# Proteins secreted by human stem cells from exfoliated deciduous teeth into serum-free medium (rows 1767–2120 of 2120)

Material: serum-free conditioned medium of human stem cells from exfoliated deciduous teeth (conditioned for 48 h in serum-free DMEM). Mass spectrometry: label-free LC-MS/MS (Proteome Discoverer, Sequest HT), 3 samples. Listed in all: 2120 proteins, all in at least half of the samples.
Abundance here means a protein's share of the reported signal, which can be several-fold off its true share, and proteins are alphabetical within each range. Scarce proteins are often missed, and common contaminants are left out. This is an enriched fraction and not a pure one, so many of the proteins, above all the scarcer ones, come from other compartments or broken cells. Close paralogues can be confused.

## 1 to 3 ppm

| gene | accession | usual location |
| --- | --- | --- |
| ACE | P12821 | cell membrane and cytoplasm |
| ADAMTS13 | Q76LX8 | secreted |
| ADD3 | Q9UEY8 | cytoplasm and cytoskeleton |
| AKAP8L | Q9ULX6 | nucleus and pml body |
| ALDH16A1 | Q8IZ83 |  |
| AP2A2 | O94973 | cell membrane and membrane |
| ATL3 | Q6DD88 | endoplasmic reticulum |
| ATP6V1C1 | P21283 | cytoplasmic vesicle and secretory vesicle |
| BHMT | Q93088 | cytoplasm and cytosol |
| BLVRB | P30043 | cytoplasm |
| BTN2A1 | Q7KYR7 | membrane |
| BZW2 | Q9Y6E2 | cytoplasm |
| C12orf57 | Q99622 | cytoplasm |
| CCAR1 | Q8IX12 | cytoplasm and perinuclear region |
| CCS | O14618 | cytoplasm |
| CDK6 | Q00534 | cytoplasm and nucleus |
| CEMIP2 | Q9UHN6 | cell membrane |
| CHD7 | Q9P2D1 | nucleus and nucleolus |
| CHMP1B | Q7LBR1 | cytoplasm and cytosol |
| CHRD | Q9H2X0 | secreted |
| CHST15 | Q7LFX5 | Golgi |
| CKAP5 | Q14008 | cytoplasm and cytoskeleton |
| CMBL | Q96DG6 | cytoplasm and cytosol |
| COPS3 | Q9UNS2 | cytoplasm and nucleus |
| COPS8 | Q99627 | cytoplasm and nucleus |
| COPZ2 | Q9P299 | cytoplasm and endoplasmic reticulum |
| CP | P00450 | secreted |
| CPD | O75976 | cell membrane |
| CPSF6 | Q16630 | nucleus and nucleoplasm |
| DAZAP1 | Q96EP5 | cytoplasm and nucleus |
| DCTN4 | Q9UJW0 | cytoplasm and cytoskeleton |
| DCTPP1 | Q9H773 | mitochondrion and nucleus |
| DIABLO | Q9NR28 | mitochondrion and cytoplasm |
| DIAPH1 | O60610 | cell membrane and cell projection |
| DNM1L | O00429 | cytoplasm and cytosol |
| DTD1 | Q8TEA8 | nucleus and cytoplasm |
| ECE1 | P42892 | cell membrane |
| EFTUD2 | Q15029 | nucleus |
| EIF4G2 | P78344 |  |
| EPHA2 | P29317 | cell membrane and cell projection |
| FABP3 | P05413 | cytoplasm |
| FRAS1 | Q86XX4 | cell membrane |
| FTO | Q9C0B1 | nucleus and cytoplasm |
| GAL3ST4 | Q96RP7 | Golgi |
| GALM | Q96C23 | cytoplasm |
| GET3 | O43681 | cytoplasm and endoplasmic reticulum |
| GIT2 | Q14161 |  |
| GJA1 | P17302 | cell membrane and cell junction |
| GNAS | Q5JWF2 | cell membrane and apical cell membrane |
| GSTT1 | P30711 | cytoplasm |
| H2AC21 | Q8IUE6 | nucleus and chromosome |
| HDAC2 | Q92769 | nucleus and cytoplasm |
| HINT2 | Q9BX68 | mitochondrion |
| HNRNPH1 | P31943 | nucleus and nucleoplasm |
| HSPA2 | P54652 | cytoplasm and cytoskeleton |
| HYI | Q5T013 |  |
| IDE | P14735 | cytoplasm and cytosol |
| IDH2 | P48735 | mitochondrion |
| IFI35 | P80217 | cytoplasm and nucleus |
| INPP1 | P49441 |  |
| ISOC1 | Q96CN7 |  |
| KAZALD1 | Q96I82 | secreted and extracellular space |
| LAMA3 | Q16787 | secreted and extracellular space |
| LRRC47 | Q8N1G4 |  |
| LSM2 | Q9Y333 | nucleus |
| LXN | Q9BS40 | cytoplasm |
| LYPLA2 | O95372 | cytoplasm |
| MAGOH | P61326 | nucleus and cytoplasm |
| MAPK3 | P27361 | cytoplasm and nucleus |
| MAVS | Q7Z434 | mitochondrion and peroxisome |
| MCM4 | P33991 | nucleus and chromosome |
| MCRIP1 | C9JLW8 | nucleus and cytoplasm |
| MCTS1 | Q9ULC4 | cytoplasm |
| MMP11 | P24347 | secreted and extracellular space |
| NAXE | Q8NCW5 | mitochondrion and secreted |
| NDST1 | P52848 | Golgi |
| NIT2 | Q9NQR4 | cytoplasm |
| NLN | Q9BYT8 | mitochondrion and cytoplasm |
| NMT1 | P30419 | cytoplasm and cytosol |
| NT5DC1 | Q5TFE4 |  |
| NUDT1 | P36639 | cytoplasm and cytosol |
| OGA | O60502 | nucleus and cytoplasm |
| OVCA2 | Q8WZ82 |  |
| P3H4 | Q92791 | endoplasmic reticulum |
| PCNP | Q8WW12 | nucleus |
| PCYT1A | P49585 | cytoplasm and cytosol |
| PDGFC | Q9NRA1 | cytoplasm and cytosol |
| PEF1 | Q9UBV8 | cytoplasm and endoplasmic reticulum |
| PFAS | O15067 | cytoplasm |
| PLSCR3 | Q9NRY6 | mitochondrion and nucleus |
| PNPO | Q9NVS9 |  |
| PPM1A | P35813 | nucleus and cytoplasm |
| PPP2R2A | P63151 |  |
| PTRHD1 | Q6GMV3 |  |
| RAB14 | P61106 | recycling endosome and early endosome membrane |
| RAB2A | P61019 | endoplasmic reticulum and melanosome |
| RECQL | P46063 | nucleus |
| RPL10 | P27635 | cytoplasm |
| RPL19 | P84098 | cytoplasm |
| RPL38 | P63173 | cytoplasm |
| SEC14L2 | O76054 | cytoplasm and nucleus |
| SEMA3A | Q14563 | secreted |
| SF3A2 | Q15428 | nucleus |
| SH2D4A | Q9H788 | cytoplasm |
| SH3KBP1 | Q96B97 | cytoplasm and cytoskeleton |
| SHFL | Q9NUL5 | cytoplasm and nucleus |
| SLK | Q9H2G2 | cytoplasm |
| SMTN | P53814 | cytoplasm and cytoskeleton |
| SNAP23 | O00161 | cell membrane and synapse |
| SPAG9 | O60271 | cytoplasm and perinuclear region |
| SPECC1L | Q69YQ0 | cytoplasm and cytoskeleton |
| SSBP1 | Q04837 | mitochondrion |
| STAT3 | P40763 | cytoplasm and nucleus |
| SUSD2 | Q9UGT4 | cell membrane |
| TGM2 | P21980 | cytoplasm and cytosol |
| THUMPD1 | Q9NXG2 |  |
| TIAL1 | Q01085 | nucleus and cytoplasm |
| TIGAR | Q9NQ88 | cytoplasm and nucleus |
| TRA2B | P62995 | nucleus |
| TRIM25 | Q14258 | cytoplasm and stress granule |
| TUBB6 | Q9BUF5 | cytoplasm and cytoskeleton |
| TYMP | P19971 |  |
| UACA | Q9BZF9 | nucleus and cytoplasm |
| VARS1 | P26640 |  |
| VPS28 | Q9UK41 | cell membrane and late endosome membrane |
| VPS4B | O75351 | late endosome membrane |
| WDR5 | P61964 | nucleus |
| WNT5B | Q9H1J7 | secreted and extracellular space |
| YAP1 | P46937 | cytoplasm and nucleus |
| ZPR1 | O75312 | nucleus and nucleolus |

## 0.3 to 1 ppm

| gene | accession | usual location |
| --- | --- | --- |
| AAMDC | Q9H7C9 | cytoplasm |
| AASDHPPT | Q9NRN7 | cytoplasm and cytosol |
| ABHD10 | Q9NUJ1 | mitochondrion |
| ACAA1 | P09110 | peroxisome |
| ACAT1 | P24752 | mitochondrion |
| ACIN1 | Q9UKV3 | nucleus and nucleoplasm |
| ACYP1 | P07311 |  |
| ADISSP | Q9GZN8 | secreted |
| AGL | P35573 | cytoplasm |
| AGO1 | Q9UL18 | cytoplasm and p-body |
| AIP | O00170 | cytoplasm |
| AKR1C2 | P52895 | cytoplasm and cytosol |
| ANGPTL1 | O95841 | secreted |
| AP1S1 | P61966 | Golgi and cytoplasmic vesicle membrane |
| AP3M2 | P53677 | Golgi and cytoplasmic vesicle membrane |
| ARL6IP5 | O75915 | endoplasmic reticulum and cell membrane |
| ASPSCR1 | Q9BZE9 | endomembrane system and endoplasmic reticulum |
| ATP6V1D | Q9Y5K8 | membrane and cytoplasmic vesicle |
| B3GALNT1 | O75752 | Golgi |
| BCAT2 | O15382 | mitochondrion |
| BICD2 | Q8TD16 | Golgi and cytoplasm |
| BRK1 | Q8WUW1 | cytoplasm and cytoskeleton |
| BUB3 | O43684 | nucleus and chromosome |
| CBL | P22681 | cytoplasm and cell membrane |
| CBX5 | P45973 | nucleus and chromosome |
| CD2AP | Q9Y5K6 | cytoplasm and cytoskeleton |
| CDK5RAP3 | Q96JB5 | endoplasmic reticulum and cytoplasm |
| CDKN2C | P42773 |  |
| CHMP2A | O43633 | late endosome membrane and nucleus |
| CHPF2 | Q9P2E5 | Golgi |
| CNOT3 | O75175 | cytoplasm and nucleus |
| CRYZL1 | O95825 | early endosome |
| CSGALNACT1 | Q8TDX6 | Golgi |
| CSNK2A1 | P68400 | nucleus |
| CSTF2 | P33240 | nucleus |
| CUL2 | Q13617 | nucleus |
| CUL4A | Q13619 |  |
| CYFIP1 | Q7L576 | cytoplasm and perinuclear region |
| DAP | P51397 |  |
| DCTN3 | O75935 | cytoplasm and cytoskeleton |
| DDX3X | O00571 | cell membrane and nucleus |
| DKC1 | O60832 | nucleus and nucleolus |
| DNAJA1 | P31689 | membrane and cytoplasm |
| DNAJA2 | O60884 | membrane |
| DPY30 | Q9C005 | nucleus and Golgi |
| DRG1 | Q9Y295 | nucleus and cytoplasm |
| DUSP3 | P51452 | nucleus and cytoplasm |
| DVL2 | O14641 | cell membrane and cytoplasm |
| EHBP1 | Q8NDI1 | cytoplasm and membrane |
| EHBP1L1 | Q8N3D4 | endosome |
| EIF2S2 | P20042 | cytoplasm and cytosol |
| EIF4A3 | P38919 | nucleus and cytoplasm |
| EIF5B | O60841 | cytoplasm |
| EPS8 | Q12929 | cytoplasm and cell cortex |
| EXOSC2 | Q13868 | cytoplasm and nucleus |
| FAM20A | Q96MK3 | secreted and Golgi |
| FLII | Q13045 | nucleus and cytoplasm |
| FLOT2 | Q14254 | cell membrane and membrane |
| FXR1 | P51114 | cytoplasm and cytoplasmic ribonucleoprotein granule |
| GABARAPL1 | Q9H0R8 | cytoplasmic vesicle and autophagosome |
| GALC | P54803 | lysosome |
| GCNT1 | Q02742 | Golgi |
| GFUS | Q13630 |  |
| GMPS | P49915 | cytoplasm and cytosol |
| GNA11 | P29992 | cell membrane and cytoplasm |
| GOLGB1 | Q14789 | Golgi |
| GRHPR | Q9UBQ7 |  |
| GSTM2 | P28161 | cytoplasm |
| GTF2I | P78347 | cytoplasm and nucleus |
| GUSB | P08236 | lysosome |
| H6PD | O95479 | endoplasmic reticulum |
| HIBCH | Q6NVY1 | mitochondrion |
| HMOX2 | P30519 | microsome membrane and endoplasmic reticulum |
| HOOK3 | Q86VS8 | cytoplasm and cytoskeleton |
| HP1BP3 | Q5SSJ5 | nucleus and chromosome |
| HSD17B4 | P51659 | peroxisome |
| IARS2 | Q9NSE4 | mitochondrion |
| INF2 | Q27J81 | cytoplasm and perinuclear region |
| IPO9 | Q96P70 | cytoplasm and nucleus |
| IRF3 | Q14653 | cytoplasm and nucleus |
| ITPA | Q9BY32 | cytoplasm |
| KANK2 | Q63ZY3 | cytoplasm and mitochondrion |
| KCMF1 | Q9P0J7 | cytoplasm and late endosome |
| KIAA1217 | Q5T5P2 | cytoplasm and cytoskeleton |
| KPNA6 | O60684 |  |
| LSAMP | Q13449 | cell membrane |
| LSM14A | Q8ND56 | cytoplasm and p-body |
| MAP2K2 | P36507 | cytoplasm and membrane |
| MAP3K20 | Q9NYL2 | cytoplasm and nucleus |
| MATR3 | P43243 | nucleus |
| MCM2 | P49736 | nucleus and chromosome |
| MCM5 | P33992 | nucleus and chromosome |
| MIA3 | Q5JRA6 | endoplasmic reticulum |
| MOGS | Q13724 | endoplasmic reticulum |
| MTA2 | O94776 | nucleus |
| MTHFD1 | P11586 | cytoplasm |
| NAA15 | Q9BXJ9 | cytoplasm and nucleus |
| NAA50 | Q9GZZ1 | cytoplasm and nucleus |
| NAE1 | Q13564 | cell membrane |
| NNMT | P40261 | cytoplasm |
| NOTCH1 | P46531 | cell membrane and late endosome membrane |
| NPEPL1 | Q8NDH3 |  |
| NPTN | Q9Y639 | cell membrane and postsynaptic density |
| NT5C | Q8TCD5 | cytoplasm |
| NUDT16 | Q96DE0 | nucleus and nucleoplasm |
| P3H3 | Q8IVL6 | endoplasmic reticulum |
| PAIP1 | Q9H074 | cytoplasm |
| PAPSS2 | O95340 |  |
| PARP4 | Q9UKK3 | cytoplasm and nucleus |
| PCBD2 | Q9H0N5 |  |
| PCDHGA10 | Q9Y5H3 | cell membrane |
| PCDHGB7 | Q9Y5F8 | cell membrane |
| PDCD4 | Q53EL6 | nucleus and cytoplasm |
| PDIA5 | Q14554 | endoplasmic reticulum |
| PFKL | P17858 | cytoplasm |
| PHLDB1 | Q86UU1 |  |
| PLPBP | O94903 |  |
| PLRG1 | O43660 | nucleus |
| POGLUT2 | Q6UW63 | endoplasmic reticulum |
| POLR2D | O15514 | nucleus |
| PPCS | Q9HAB8 |  |
| PPFIBP1 | Q86W92 | cytoplasm and cell cortex |
| PPP4R1 | Q8TF05 |  |
| PPP6C | O00743 | mitochondrion and cytoplasm |
| PPT2 | Q9UMR5 | lysosome |
| PRMT5 | O14744 | cytoplasm and nucleus |
| PRPS2 | P11908 |  |
| PRRC1 | Q96M27 | Golgi and cytoplasm |
| PSMD4 | P55036 |  |
| PSMG3 | Q9BT73 |  |
| PTPN23 | Q9H3S7 | nucleus and cytoplasm |
| PXN | P49023 | cytoplasm and cytoskeleton |
| QDPR | P09417 |  |
| RAB11FIP5 | Q9BXF6 | cytoplasm and recycling endosome membrane |
| RAB1B | Q9H0U4 | cytoplasm and membrane |
| RAPGEF3 | O95398 | endomembrane system |
| RIC8A | Q9NPQ8 | cytoplasm and cell cortex |
| ROCK1 | Q13464 | cytoplasm and cytoskeleton |
| SEC24D | O94855 | cytoplasmic vesicle and copii-coated vesicle membrane |
| SELENOP | P49908 | secreted |
| SEMA4B | Q9NPR2 | membrane |
| SH3GLB2 | Q9NR46 | cytoplasm |
| SHMT2 | P34897 | mitochondrion and cytoplasm |
| SMAD4 | Q13485 | cytoplasm and nucleus |
| SMARCE1 | Q969G3 | nucleus |
| SMC3 | Q9UQE7 | nucleus and chromosome |
| SNAPIN | O95295 | membrane and cytoplasm |
| SNRPB2 | P08579 | nucleus |
| SNX2 | O60749 | early endosome membrane and cell projection |
| SNX5 | Q9Y5X3 | endosome and early endosome |
| SP100 | P23497 | nucleus and pml body |
| SRP68 | Q9UHB9 | cytoplasm and nucleus |
| SRRT | Q9BXP5 | nucleus and nucleoplasm |
| SSRP1 | Q08945 | nucleus and nucleolus |
| STAU1 | O95793 | cytoplasm and rough endoplasmic reticulum |
| STK24 | Q9Y6E0 | cytoplasm and nucleus |
| SUGT1 | Q9Y2Z0 | cytoplasm and nucleus |
| SUPT6H | Q7KZ85 | nucleus |
| TACC1 | O75410 | cytoplasm and nucleus |
| TATDN1 | Q6P1N9 | nucleus |
| TBCC | Q15814 | cytoplasm |
| TCERG1 | O14776 | nucleus |
| THRAP3 | Q9Y2W1 | nucleus and nucleoplasm |
| TKFC | Q3LXA3 |  |
| TNFRSF10B | O14763 | membrane |
| TPBG | Q13641 | cell membrane |
| TRIM16 | O95361 | cytoplasm |
| TRIOBP | Q9H2D6 | nucleus and cytoplasm |
| TTYH3 | Q9C0H2 | cell membrane |
| UBA6 | A0AVT1 |  |
| UBE2O | Q9C0C9 | cytoplasm and nucleus |
| UBE3A | Q05086 | cytoplasm and nucleus |
| UBQLN4 | Q9NRR5 | nucleus and cytoplasm |
| UFD1 | Q92890 | nucleus and cytoplasm |
| UNC45A | Q9H3U1 | cytoplasm and perinuclear region |
| VPS37C | A5D8V6 | late endosome membrane |
| VWA1 | Q6PCB0 | secreted and extracellular space |
| VWA5A | O00534 |  |
| WASHC2C | Q9Y4E1 | early endosome membrane and cell membrane |
| WDR12 | Q9GZL7 | nucleus and nucleolus |
| WDR44 | Q5JSH3 | cytoplasm and cytosol |
| XPO1 | O14980 | cytoplasm and nucleus |
| ZFPL1 | O95159 | Golgi |
| ZRANB2 | O95218 | nucleus |

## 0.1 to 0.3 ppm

| gene name | protein id | usual location |
| --- | --- | --- |
| APRT | P07741 | cytoplasm |
| BAG6 | P46379 | cytoplasm and cytosol |
| BCCIP | Q9P287 | nucleus and cytoplasm |
| BMP4 | P12644 | secreted and extracellular space |
| BROX | Q5VW32 | nucleus |
| COMT | P21964 | cytoplasm and cell membrane |
| CUL4B | Q13620 | cytoplasm and nucleus |
| CYB5R2 | Q6BCY4 |  |
| DDX5 | P17844 | nucleus and nucleolus |
| EFCAB14 | O75071 |  |
| EIF4G3 | O43432 |  |
| FLOT1 | O75955 | cell membrane and endosome |
| FMR1 | Q06787 | cytoplasm and cytoplasmic ribonucleoprotein granule |
| FZD6 | O60353 | membrane and cell membrane |
| GNAI3 | P08754 | cytoplasm and cell membrane |
| GNPDA2 | Q8TDQ7 | cytoplasm |
| HNRNPA0 | Q13151 | nucleus |
| HNRNPH2 | P55795 | nucleus and nucleoplasm |
| MPDZ | O75970 | cell membrane and apical cell membrane |
| NAA25 | Q14CX7 | cytoplasm |
| NCAPH | Q15003 | nucleus and cytoplasm |
| PEX19 | P40855 | cytoplasm and peroxisome |
| PRPSAP2 | O60256 |  |
| RPS15 | P62841 | cytoplasm |
| RPUSD2 | Q8IZ73 |  |
| SEC23IP | Q9Y6Y8 | cytoplasmic vesicle and copii-coated vesicle membrane |
| SMC1A | Q14683 | nucleus and chromosome |
| SRP54 | P61011 | nucleus and cytoplasm |
| VPS26B | Q4G0F5 | cytoplasm and membrane |
| VPS33A | Q96AX1 | cytoplasmic vesicle and late endosome membrane |

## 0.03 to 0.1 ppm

| gene | accession | usual location |
| --- | --- | --- |
| ANGPTL6 | Q8NI99 | secreted |
| CFAP20 | Q9Y6A4 | nucleus and cytoplasm |
| EHD4 | Q9H223 | early endosome membrane and recycling endosome membrane |
| HK2 | P52789 | mitochondrion and cytoplasm |
| LRP6 | O75581 | cell membrane and endoplasmic reticulum |
| PLS1 | Q14651 | cytoplasm and cell projection |
| SKIC2 | Q15477 | nucleus and cytoplasm |
| SMARCC1 | Q92922 | nucleus and cytoplasm |
| ZFR | Q96KR1 | nucleus and cytoplasm |

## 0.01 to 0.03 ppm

| symbol | protein id | usual location |
| --- | --- | --- |
| PRKDC | P78527 | nucleus and nucleolus |